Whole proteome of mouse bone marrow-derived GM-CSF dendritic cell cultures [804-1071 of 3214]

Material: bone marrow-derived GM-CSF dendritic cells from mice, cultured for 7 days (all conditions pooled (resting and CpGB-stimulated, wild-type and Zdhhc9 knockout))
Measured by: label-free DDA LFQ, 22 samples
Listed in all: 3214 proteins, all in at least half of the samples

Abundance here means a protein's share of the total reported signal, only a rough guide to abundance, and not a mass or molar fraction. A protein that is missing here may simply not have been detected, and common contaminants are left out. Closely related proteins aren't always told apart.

gene_name	abundance (%)	detected_in
Dctn2	0.02	22/22
Rpl21	0.02	22/22
Ndufb8	0.02	22/22
Rnpep	0.02	22/22
Apex1	0.02	22/22
Arf6	0.02	22/22
Serpinb1a	0.02	22/22
Mat2a	0.02	22/22
Sub1	0.02	22/22
Tmx1	0.02	22/22
Psmd13	0.02	22/22
Nsfl1c	0.02	22/22
Bin1	0.02	22/22
Ppp2cb	0.02	22/22
Copg1	0.02	22/22
H2-DMb1	0.02	22/22
Atp6v1c1	0.02	22/22
Bax	0.02	22/22
Septin11	0.02	22/22
Stxbp2	0.02	22/22
Thbs1	0.02	22/22
Cnpy2	0.02	22/22
Prdx3	0.02	22/22
Bcat2	0.02	22/22
Sec61a1/Sec61a2	0.02	22/22
Sh3pxd2b	0.02	22/22
Ralb	0.02	22/22
Arrb1	0.02	22/22
Ripk3	0.02	22/22
Cd68	0.019	22/22
Hk1	0.019	22/22
Pdlim5	0.019	22/22
Wasf2	0.019	22/22
Nt5c	0.019	22/22
Rab35	0.019	22/22
Eif4g1	0.019	22/22
Ppp1r12a	0.019	22/22
Eif6	0.019	22/22
Eftud2	0.019	22/22
Pgm1	0.019	22/22
Snu13	0.019	22/22
Vcl	0.019	22/22
U2af1	0.019	22/22
Arcn1	0.019	22/22
Fkbp8	0.019	22/22
Hk3	0.019	22/22
Myo1c	0.019	22/22
Rtcb	0.019	22/22
Gyg1	0.019	22/22
Gsdmd	0.019	22/22
Pdcd10	0.019	22/22
Arf4	0.019	22/22
Mob1a/Mob1b	0.019	22/22
Snap23	0.019	22/22
Hnrnph2	0.019	22/22
Stat1	0.019	22/22
Mtdh	0.019	22/22
Uap1l1	0.018	22/22
Pgls	0.018	22/22
Qdpr	0.018	22/22
Bak1	0.018	22/22
Eif3j1/Eif3j2	0.018	22/22
Fth1	0.018	22/22
Rpl35a	0.018	22/22
Rab18	0.018	22/22
Arhgap25	0.018	22/22
Gmfg	0.018	22/22
Fkbp2	0.018	22/22
Eif4e	0.018	22/22
Tsn	0.018	22/22
Atl3	0.018	22/22
Renbp	0.018	22/22
Alox5	0.018	22/22
Ube2v1	0.018	22/22
Sec13	0.018	22/22
Aprt	0.018	22/22
Reep5	0.018	22/22
Ddx17	0.018	22/22
Gls	0.018	22/22
Numa1	0.018	22/22
Flii	0.018	22/22
Niban2	0.018	22/22
Psmd12	0.018	22/22
Fgr	0.018	22/22
Shmt2	0.018	22/22
Tubb6	0.018	22/22
Glg1	0.017	22/22
Btf3	0.017	21/22
Trap1	0.017	22/22
Arhgef2	0.017	22/22
Cad	0.017	22/22
Nfkb1	0.017	22/22
Dlat	0.017	22/22
Ap2m1	0.017	22/22
Plbd1	0.017	22/22
Sf3a1	0.017	22/22
Arhgap45	0.017	22/22
Sbds	0.017	22/22
Hars1	0.017	22/22
Tbxas1	0.017	22/22
Vps4b	0.017	22/22
Pepd	0.017	22/22
Hdlbp	0.017	22/22
Prkar1a	0.017	22/22
Ly6c2/Ly6c1	0.017	22/22
Fubp1	0.017	22/22
Stk4	0.017	22/22
Dpp3	0.017	22/22
Sirpa	0.017	22/22
Impa1	0.017	22/22
Lypla2	0.017	22/22
Arhgap1	0.017	22/22
Pon2	0.017	22/22
Cand1	0.017	22/22
Aars1	0.017	22/22
Hnrnpll	0.017	22/22
Txndc5	0.017	22/22
Il4i1	0.017	22/22
Hp1bp3	0.017	22/22
Gspt1	0.017	22/22
Hmga1	0.017	20/22
Nop58	0.017	22/22
Clec7a	0.017	22/22
Uchl1	0.017	22/22
Csf1r	0.016	22/22
Pdxk	0.016	22/22
Cyfip1	0.016	22/22
Iars1	0.016	22/22
Tra2b	0.016	22/22
Adsl	0.016	22/22
Erlin2	0.016	22/22
Snrnp70	0.016	22/22
Cfp	0.016	22/22
Rcc2	0.016	22/22
Rer1	0.016	22/22
Mbnl1/Mbnl2	0.016	22/22
Eif3k	0.016	22/22
Eif3f	0.016	22/22
Tes	0.016	22/22
Por	0.016	22/22
Aldh3a2	0.016	22/22
Cacybp	0.016	22/22
Farsa	0.016	22/22
Metap1	0.016	22/22
Matr3	0.016	22/22
Hnrnpul1	0.016	22/22
Sacm1l	0.016	22/22
Sar1b	0.016	22/22
Dynlrb1	0.016	22/22
Rala	0.016	22/22
Caprin1	0.016	22/22
Cnn2	0.016	22/22
Ndrg1	0.016	22/22
Twf1	0.016	22/22
Inpp5d	0.016	22/22
Me2	0.016	22/22
Snx1	0.016	22/22
Glrx	0.016	22/22
Shtn1	0.016	22/22
Atg3	0.016	22/22
Naa10/Naa11	0.016	22/22
Smarca5	0.016	22/22
Slc25a12	0.016	22/22
Cisd2	0.016	22/22
Gltp	0.016	22/22
Lactb	0.015	22/22
Parvg	0.015	22/22
Padi2	0.015	18/22
Gpx4	0.015	22/22
Apobr	0.015	22/22
Wars1	0.015	22/22
Npepps	0.015	22/22
Casp8	0.015	22/22
Ap1b1	0.015	22/22
Ndufv1	0.015	22/22
Bub3	0.015	22/22
Eloc	0.015	22/22
Lgals3bp	0.015	22/22
Dhx15	0.015	22/22
Uso1	0.015	22/22
Apeh	0.015	22/22
Sh3bp1	0.015	22/22
Prg2	0.015	21/22
Cast	0.015	22/22
Kras	0.015	22/22
Ptgr1	0.015	22/22
Ugt1a7	0.015	22/22
Ivd	0.015	22/22
Dctn1	0.015	22/22
Rbm39	0.015	22/22
Eif5	0.015	22/22
Api5	0.015	22/22
Lgmn	0.015	22/22
Pspc1	0.015	22/22
Qars1	0.015	22/22
Swap70	0.015	22/22
Etf1	0.015	22/22
Tnpo1	0.015	22/22
Pitpnb	0.015	22/22
Icam1	0.015	22/22
Snx6	0.015	22/22
Arl6ip5	0.015	22/22
Itm2b	0.015	22/22
Ugp2	0.015	22/22
Zmpste24	0.015	22/22
Tecr	0.015	22/22
Tbc1d15	0.015	22/22
Psmd8	0.015	22/22
Rnps1	0.015	22/22
Lrrc25	0.015	22/22
Eif4b	0.015	22/22
Ahcyl2	0.015	22/22
Csk	0.015	22/22
Prkar2a	0.015	22/22
Ap1g1	0.015	22/22
Mcm4	0.015	22/22
Btf3l4	0.015	21/22
Evi2b	0.015	22/22
Ppil1	0.015	22/22
Ahsa1	0.015	22/22
Stfa1	0.015	22/22
Ddb1	0.014	22/22
Gnpda1	0.014	22/22
Ap1m1	0.014	22/22
Mapk14	0.014	22/22
Rdx	0.014	22/22
Apbb1ip	0.014	22/22
Sfxn1	0.014	22/22
Dek	0.014	22/22
Stk24	0.014	22/22
Aco1	0.014	22/22
Pxn	0.014	22/22
Agps	0.014	22/22
Rcc1	0.014	22/22
Asah1	0.014	22/22
Nop56	0.014	22/22
Lman1	0.014	22/22
Coro7	0.014	22/22
Nup188	0.014	22/22
Slc2a1	0.014	22/22
Lyn	0.014	22/22
Nub1	0.014	22/22
Nckap1l	0.014	22/22
Camp	0.014	19/22
Mybbp1a	0.014	22/22
Isyna1	0.014	22/22
Lamtor5	0.014	19/22
Dnajc3	0.014	22/22
Psmb9	0.014	22/22
Arap1	0.014	22/22
Tpd52l2	0.014	22/22
Dnajc8	0.014	22/22
Sf1	0.014	22/22
Acin1	0.014	22/22
Gatd3	0.014	21/22
Nasp	0.014	22/22
Srsf6	0.014	22/22
Ilk	0.014	22/22
Ethe1	0.014	22/22
Hpcal1	0.014	22/22
Atp2a3	0.014	22/22
Eif5b	0.014	22/22
Ddx21	0.014	22/22
Tmed5	0.014	22/22
F13a1	0.014	22/22
Ddi2	0.014	22/22
Eif3h	0.014	22/22
Bola2	0.014	22/22